# Sus scrofa Sirtuin 3 (SIRT3)

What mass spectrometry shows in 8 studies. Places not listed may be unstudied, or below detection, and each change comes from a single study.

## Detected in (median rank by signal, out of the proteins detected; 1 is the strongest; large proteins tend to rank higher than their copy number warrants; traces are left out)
  right atrium [no. 1600 of 5200 (1 study)]
  left atrium [no. 1700 of 5200 (1 study)]
  heart [no. 1200 of 2400 (1 study)]
  heart left ventricle [no. 1500 of 3500 (1 study)]
  right ventricle [no. 1800 of 5000 (1 study)]
  left ventricle [no. 1900 of 5000 (1 study)]
  longissimus dorsi muscle [no. 2000 of 5100 (1 study)]
  anterior pituitary cells [no. 2700 of 6400 (1 study)]
  liver [no. 2700 of 5600 (1 study)]
  pancreatic ductal organoids [no. 5300 of 8300 (1 study)]

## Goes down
  backfat of Ningxiang barrow pigs | 360 days vs 60 days of age | 1.5-fold (n=3)